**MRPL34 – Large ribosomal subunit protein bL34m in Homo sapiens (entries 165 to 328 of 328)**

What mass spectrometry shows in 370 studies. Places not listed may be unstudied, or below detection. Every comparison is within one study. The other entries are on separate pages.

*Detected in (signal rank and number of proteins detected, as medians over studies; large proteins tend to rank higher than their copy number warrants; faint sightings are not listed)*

* U-87 MG cells: no. 4200 of 7900 (2 studies, 3600 to 4800)
* SK-N-BE(2) cells: no. 3500 of 5600 (1 study)
* ovarian tumor: no. 4500 of 8900 (1 study)
* NCI-H292 cells: no. 3700 of 6000 (1 study)
* PEO1 cells: no. 3800 of 6300 (1 study)
* astrocytes (Homo sapiens with Severe acute respiratory syndrome coronavirus 2): no. 3600 of 5600 (1 study)
* QBI-293 cells: no. 4000 of 7000 (1 study)
* U937 cells: no. 3500 of 5400 (2 studies, 2800 to 4200)
* gastric cancer cell lines: no. 4200 of 7500 (1 study)
* SNU-C5 cells (Homo sapiens with Escherichia coli): no. 4700 of 9100 (1 study)
* interventricular septum: no. 3600 of 5400 (1 study)
* OCI-AML3 cells: no. 3500 of 5200 (2 studies, 2900 to 4100)
* Ishikawa cells: no. 4100 of 6800 (1 study)
* RKO cells: no. 4200 of 7300 (2 studies, 3700 to 4800)
* LP-1 cells: no. 4500 of 8100 (1 study)
* Flp-In 293 cells: no. 4400 of 7700 (1 study)
* pericytes (Homo sapiens with Severe acute respiratory syndrome coronavirus 2): no. 4000 of 6500 (1 study)
* IMR-90 cells: no. 4600 of 8500 (1 study)
* SIG-M5 cells: no. 3800 of 5800 (1 study)
* LGG275 astrocytoma cells: no. 3700 of 5300 (1 study)
* SNU-C5 cells: no. 4500 of 8000 (1 study)
* U1 cells (Homo sapiens with Human immunodeficiency virus 1): no. 4100 of 6400 (1 study)
* breast: no. 4300 of 7300 (1 study)
* THP-1 macrophages: no. 3800 of 5600 (1 study)
* astrocytes: no. 3800 of 5600 (1 study)
* HMy2.C1R cells: no. 4500 of 7700 (1 study)
* cardiac organoids: no. 4200 of 6600 (1 study)
* hESC-derived organoids: no. 4300 of 7200 (1 study)
* SKM-1 cells: no. 4000 of 6000 (1 study)
* melanoma: no. 4400 of 7300 (3 studies, 2900 to 5200)
* SEM cells: no. 4700 of 8100 (1 study)
* A549-hACE2 cells: no. 4200 of 6700 (1 study)
* cultured cancer cells: no. 4700 of 8300 (1 study)
* medulloblastoma: no. 4700 of 8200 (1 study)
* umbilical vein endothelial cells: no. 4100 of 6200 (2 studies, 3700 to 4500)
* medulloblastoma tumor: no. 4800 of 8300 (1 study)
* colon organoids: no. 4400 of 6800 (1 study)
* kidney cortex: no. 4200 of 6200 (1 study)
* SW1990 cells: no. 4400 of 7000 (1 study)
* A549-hACE2 cells (Homo sapiens with Severe acute respiratory syndrome coronavirus 2): no. 4400 of 6700 (1 study)
* pancreas: no. 4200 of 6200 (1 study)
* colon cancer cells: no. 4200 of 6100 (1 study)
* pericytes (Homo sapiens with Human immunodeficiency virus 1 with Severe acute respiratory syndrome coronavirus 2): no. 4400 of 6500 (1 study)
* A549 cells (Homo sapiens with Influenza A virus): no. 4400 of 6600 (2 studies, 3000 to 5800)
* SUM159PT cells: no. 4400 of 6400 (1 study)
* OPM-2 cells: no. 5000 of 8100 (1 study)
* MD55A3 cells: no. 4900 of 7700 (1 study)
* induced neurons: no. 5200 of 8700 (2 studies, 3900 to 6500)
* OVCAR-8 cells: no. 4600 of 6600 (1 study)
* MelJuSo cells: no. 4600 of 6700 (1 study)
* GAMG cells: no. 4800 of 7400 (1 study)
* embryoid bodies: no. 4800 of 7200 (1 study)
* GP2d cells: no. 4700 of 6700 (1 study)
* OCI-Ly1 cells: no. 5100 of 7900 (1 study)
* CD34+ hematopoietic stem/progenitor cells: no. 4800 of 7000 (1 study)
* NCI-H1568 cells: no. 4900 of 7200 (1 study)
* LM2 cells: no. 5000 of 7400 (1 study)
* COR-L24 cells: no. 5400 of 8500 (1 study)
* Ewing sarcoma cells: no. 5100 of 7300 (1 study)
* cancer cell lines: no. 5100 of 7300 (1 study)
* iPSC-derived neuronal cells: no. 5300 of 7600 (1 study)
* head and neck squamous cell carcinoma tumor: no. 6000 of 9200 (1 study)
* kidney tubular epithelial cells: no. 6200 of 9200 (1 study)

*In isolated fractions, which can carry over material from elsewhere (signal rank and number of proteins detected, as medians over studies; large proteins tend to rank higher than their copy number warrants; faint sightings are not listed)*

* HEK293 cells, mitochondria: no. 250 of 6900 (3 studies, 250 to 1200)
* iPSC-derived cardiac fibroblast matrix, decellularized extracellular matrix: no. 340 of 5700 (1 study)
* HEK293T cells, mitoribosomes: no. 140 of 580 (1 study)
* HCT116 cells, mitochondria: no. 300 of 1000 (1 study)
* HEK293T cells, mitochondria: no. 490 of 2700 (2 studies, 430 to 560)
* K562 cells, mitochondria soluble fraction: no. 500 of 2200 (1 study)
* MDA-MB-231 cells, membranes: no. 760 of 4300 (1 study)
* induced pluripotent stem cells, mitochondria-enriched membranes: no. 710 of 3300 (1 study)
* HEK293F cells, microsomes: no. 920 of 3500 (1 study)
* K562 cells, mitochondria: no. 890 of 3100 (1 study)

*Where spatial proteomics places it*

* mitochondrion: U2OS cells, Flp-In 293 cells, MRC-5 cells, fibroblasts, HFFF2 cells, HEK293 cells, SGBS adipocytes, THP-1 cells, A549 cells

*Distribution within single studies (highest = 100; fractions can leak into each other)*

* SK-BR-3 cells 100, LCC2 cells 73, HCC1187 cells 67, BT-549 cells 62, down to HCC1937 cells 50
* MN-60 cells 100, MOLT-14 cells 86, TANOUE cells 79, NALM-16 cells 77, down to LC4-1 cells 28
* SU.86.86 cells 100, KYSE-270 cells 94, TT cells 63, COR-L24 cells 30
* HepG2 cells 100, HuH-1 cells 71, HuH-6 cells 52, Hep3B cells 49, down to SNU-387 cells 13
* HepG2 cells 100, HuH-1 cells 71, Huh-6 cells 52, Hep3B cells 49, down to PH5CM-LTb1 cells 7
* fractions of neural stem cells: whole 100, cytosol 87, nucleus 44
* fractions of MDA-MB-231 cells: motile vesicles 100, blebbisomes 49, large extracellular vesicles 8

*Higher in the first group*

* 22Rv1 prostate cancer cells vs benign RWPE-1 cells, both in MEM [human 22Rv1 prostate cancer cells vs human RWPE-1 benign prostate epithelial cells]: 1.9x (n=3)
* HIV-1 and SARS-CoV-2 co-infection vs mock [primary human brain astrocytes cultured from healthy cortical tissue]: 1.4x (n=3)
* EBV infection (4 days) vs uninfected [primary B cells isolated from human peripheral blood and cultured]: 1.6x (n=3)
* EBV infection (7 days) vs uninfected [primary B cells isolated from human peripheral blood and cultured]: 1.7x (n=3)
* EBV infection (14 days) vs uninfected [primary B cells isolated from human peripheral blood and cultured]: 1.6x (n=3)
* EBV infection (28 days) vs uninfected [primary B cells isolated from human peripheral blood and cultured]: 1.6x (n=3)
* triple-negative breast tumor vs matched adjacent non-tumor tissue [surgically resected breast tissue from patients with triple-negative breast cancer]: 1.8x (n=9)
* conversion into adipocyte-like cells vs non-converted fibroblasts [normal human dermal fibroblasts cultured in vitro]: quantified only in Adipocyte-like (n=6)
* rosiglitazone vs solvent control [adipocytes differentiated in culture from stromal vascular fraction cells of human subcutaneous adipose tissue]: 3x (n=7)
* BRG1 knockout after 8 months vs early time point [human HCT116 colorectal cancer cells]: 1.5x (n=2)
* MFN2-FLAG re-expression vs MFN2 knockout [human HEK293 cells]: 1.6x (n=5)
* narciclasine (24 h) vs DMSO [human HMC3 microglial cells]: 1.6x (n=3)
* Torin2 (24 h) vs DMSO [human HMC3 microglial cells]: 1.8x (n=3)
* 50 µM mitragynine (24 h) vs DMSO vehicle [human HT-29 colorectal adenocarcinoma cells]: 2x (n=5)
* Inflachromene (5 days) vs untreated [proliferative early-passage human IMR90 lung fibroblasts]: 2.9x (n=3)
* iPSC 201B7 vs parental dermal fibroblasts [human induced pluripotent stem cells 201B7 vs human dermal fibroblasts HDF1388 in culture]: 1.8x (n=3)
* day 17 of differentiation vs day 0 iPSCs [human Ff-I01 iPSCs differentiated into hepatocyte-like cells in 2D culture]: 2.6x (n=2)
* day 21 of differentiation vs day 0 iPSCs [human Ff-I01 iPSCs differentiated into hepatocyte-like cells in 2D culture]: 1.6x (n=3)
* pitavastatin (24 h) vs DMSO, in BRAF-inhibitor resistant cells [human K029A melanoma cells]: 1.5x (n=3)
* LNCaP prostate cancer cells vs benign RWPE-1 cells, both in MEM [human LNCaP prostate cancer cells vs human RWPE-1 benign prostate epithelial cells]: 2.8x (n=3)
* day 59 duct-like organoids vs day 13 pancreatic progenitors [pancreatic cells differentiated in vitro from human embryonic stem cell line HUES8]: 1.6x (n=3)
* retinoic acid in 10% FBS for 6 days vs undifferentiated [human SH-SY5Y neuroblastoma cells]: 2x (n=3)
* differentiation for 10 days vs undifferentiated, wild type [human SH-SY5Y neuroblastoma cells]: 1.5x (n=3)

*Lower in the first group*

* PeS-9 (4 µM, 48 h) vs DMSO vehicle [human 22Rv1 prostate cancer cells]: 2.9x (n=3)
* PRDX6 knockdown vs control siRNA [human A549 lung carcinoma cells]: quantified only in Control (n=3)
* IMT1 (48 h) vs untreated [cultured human cancer cells]: 2.6x (n=5)
* IMT1 (96 h) vs untreated [cultured human cancer cells]: 3.2x (n=5)
* 14 days of differentiation (PBS) vs undifferentiated [human neural stem cells differentiated in culture for 14 days vs human neural stem cells in culture]: 3.9x (n=3)
* embryoid body differentiation vs undifferentiated stem cells [embryoid bodies differentiated from human H9 embryonic stem cells vs human H9 embryonic stem cells]: 1.3x (n=3)
* doxycycline-induced EWSR1-ERG knockdown vs untreated [human EW-3 Ewing sarcoma cells with doxycycline-inducible EWSR1-ERG shRNA]: 1.6x (n=3)
* HSV-1 infection 48 h vs 0 h [human gingival fibroblasts cultured in vitro]: 1.8x (n=3)
* HSV-1 infection 72 h vs 0 h [human gingival fibroblasts cultured in vitro]: 1.9x (n=3)
* non-peripartum cardiomyopathy vs healthy donors [left ventricular myocardium of adult women]: 1.5x (n=4)
* GTPBP8 knockout vs wild type [mitochondria isolated from human HEK293 cells]: 2x (n=3)
* MFN2 knockout vs wild type [human HEK293 cells]: 1.7x (n=5)
* COX6B1 knockout vs wild type [human HEK293 cells]: 2.1x (n=3)
* ATP5F1B knockout vs wild type [human HEK293 cells]: 2.7x (n=3)
* doxycycline-induced SPG7 E409Q vs uninduced (DMSO) [human HEK cells with inducible His-tagged SPG7]: 3.1x (n=5)
* chronic heat stress 39 °C for 4 days vs 37 °C, Hsp90α knockout [human HEK293T cells]: 2.1x (n=3)
* chronic heat stress 39 °C for 4 days vs 37 °C, Hsp90β knockout [human HEK293T cells]: 1.8x (n=3)
* MG132 vs DMSO in complete medium [human HEK293T cells]: 1.7x (n=4)
* MG132 vs DMSO in cysteine-free medium [human HEK293T cells]: 1.9x (n=4)
* diclofenac vs DMSO vehicle [human HepG2 hepatoma cells]: 1.5x (n=3)
* induced hepatocytes vs iPSCs, both control [induced hepatocytes differentiated from human iPSCs in culture vs human induced pluripotent stem cells]: 1.5x (n=5)
* day 8 vs day 0 of neuronal differentiation [H9 human embryonic stem cells differentiating into induced neurons by NGN2 induction]: 1.3x (n=2)
* day 10 vs day 0 of neuronal differentiation [H9 human embryonic stem cells differentiating into induced neurons by NGN2 induction]: 1.3x (n=2)
* day 12 vs day 0 of neuronal differentiation [H9 human embryonic stem cells differentiating into induced neurons by NGN2 induction]: 1.5x (n=2)
* day 7 of neuronal induction vs undifferentiated iPSCs [human iPSC-derived cells carrying doxycycline-inducible NGN2, cultured feeder-free]: 2.4x (n=3)
* day 14 of neuronal induction vs undifferentiated iPSCs [human iPSC-derived cells carrying doxycycline-inducible NGN2, cultured feeder-free]: 3.4x (n=3)
* HSV-1 (MOI 0.1, 5 days) vs mock infection [human iPSC-derived (KOLF2.1J) neurons differentiated for 21 days]: quantified only in mock 5 d (n=3)
* HSV-1 (MOI 1, 5 days) vs mock infection [human iPSC-derived (KOLF2.1J) neurons differentiated for 21 days]: quantified only in mock 5 d (n=3)
* triciribine (24 h) vs DMSO (24 h) [human KASUMI-10 acute lymphoblastic leukemia cells]: 1.3x (n=4)
* day 15 of differentiation vs day 0, wild type [human LUHMES cells differentiated towards neurons in culture]: 2.2x (n=3)
* long-term estrogen deprivation vs parental regular medium [human MCF7 breast cancer cells]: 1.7x (n=3)
* 100 nM crenolanib vs DMSO control [human MOLM-14 acute myeloid leukemia cells]: 1.6x (n=3)
* CDS2 knockout vs control sgRNA [human NCI-H2030 lung cancer cells]: 1.5x (n=4)
* ONECUT2 induction with doxycycline vs uninduced [human NCI-H510 small cell lung cancer cells with doxycycline-inducible ONECUT2]: 1.7x (n=4)
* doxycycline-induced EWSR1-FLI1 knockdown vs untreated [human RD-ES Ewing sarcoma cells with doxycycline-inducible EWSR1-FLI1 shRNA]: 1.5x (n=3)
* 10 µM TBBPA vs DMSO (8 days) [in vitro differentiated human SGBS adipocytes]: 5.6x (n=4)
* DON vs untreated [human U1 promonocytic cells latently infected with HIV-1]: 1.5x (n=3)
* DON plus prostratin vs untreated [human U1 promonocytic cells latently infected with HIV-1]: 1.5x (n=3)
* temozolomide for 6 days vs untreated [human U251 glioblastoma cells under continuous temozolomide treatment]: 4.3x (n=5)
* temozolomide for 10 days vs untreated [human U251 glioblastoma cells under continuous temozolomide treatment]: 5.7x (n=5)
* temozolomide for 21 days vs untreated [human U251 glioblastoma cells under continuous temozolomide treatment]: 1.6x (n=5)
* DON vs untreated [human U937 promonocytic cells]: 1.3x (n=3)
* DON plus prostratin vs untreated [human U937 promonocytic cells]: 1.5x (n=3)
* etoposide-resistant WERI-ETOR vs parental WERI-RB1 [human WERI-RB1 retinoblastoma cells]: 1.7x (n=5)

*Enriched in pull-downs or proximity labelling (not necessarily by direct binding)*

* BirA*-ARGLU1 pull-down vs BirA* alone, both vehicle-treated [BioID streptavidin pull-downs of BirA*-ARGLU1 from human Flp-In T-REx 293 cells vs streptavidin pull-downs of BirA* control from human Flp-In T-REx 293 cells]: quantified only in ARGLU1 vehicle (n=2)
* MTS-APEX2 labelling pull-down vs negative control [streptavidin pull-downs of biotin-labelled proteins from human HEK293 cells expressing mitochondrial matrix-targeted APEX2]: quantified only in MTS-APEX2 (n=3)
* NDUFAB1-FLAG pull-down vs wild-type control pull-down [anti-FLAG pull-downs from human HEK293T cells]: 2.9x (n=3)
* GTPBP5::FLAG pull-down vs control HEK293T FLAG pull-down [anti-FLAG pull-downs from mitochondria of human HEK293T Flp-In T-REx cells]: 6.6x (n=2)
* H1.2 pull-down vs empty beads [Strep-Tactin pull-downs from human HEK293T cell lysate]: 68x (n=3)
* H1.2 pull-down vs beads only [Strep-tag pull-downs from human HEK293T cell lysate with recombinant H1.2 bait vs Strep-tag pull-downs from human HEK293T cell lysate with no bait protein]: 39x (n=3)
* APEX-p62 pull-down vs APEX alone [APEX proximity-labelling pull-downs from human HEK293T cells]: 2.4x (n=5)
* nuclear HSL immunoprecipitation vs IgG control [nuclear anti-HSL immunoprecipitates from human preadipocytes vs nuclear anti-IgG immunoprecipitates from human preadipocytes]: quantified only in HSL IP (n=3)

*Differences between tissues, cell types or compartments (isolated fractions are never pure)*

* membrane/organelle fraction vs cytosol, resting cells [Homo sapiens CD4+ T cells]: 13x higher (n=3)
* nuclear fraction vs cytoplasmic fraction [Homo sapiens HEK293F cells]: 2.1x higher (n=4)
* HepG2 cells vs PH5CH hepatocytes [Homo sapiens]: 2.9x higher (n=3)
* MoVes vs small EVs [extracellular vesicles from human MDA-MB-231 breast cancer cells]: quantified only in MoVes (n=3)
* nucleus vs whole cell input [human neural stem cells]: 2.2x lower (n=4)
* nucleus vs cytosol [human neural stem cells]: 1.9x lower (n=4)

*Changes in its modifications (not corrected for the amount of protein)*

* S71 phosphorylation (Q9BQ48): DYRK1B-SFB overexpression (doxycycline, 36 h) vs DYRK1B control line [human RPE1 epithelial cells]: 3.7x higher (n=2)
* S71 phosphorylation (Q9BQ48): DYRK1A(WT)-SFB overexpression vs parental [human RPE-1 retinal pigment epithelial cells]: 1.3x higher (n=4)